## LOC106574437 (Glycerol-3-phosphate dehydrogenase), Salmo salar [A0A1S3MRP2]

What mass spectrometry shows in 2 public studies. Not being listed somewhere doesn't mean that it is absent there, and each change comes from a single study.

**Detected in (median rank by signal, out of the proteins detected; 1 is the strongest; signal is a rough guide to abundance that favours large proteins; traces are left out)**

- pituitary gland; rank 340 of 9400 (1 study)
- telencephalon; rank 540 of 9700 (1 study)
- cerebellum; rank 710 of 9300 (1 study)
- optic tectum; rank 770 of 9400 (1 study)
- medulla oblongata; rank 770 of 9100 (1 study)
- skin mucus; rank 260 of 860 (1 study)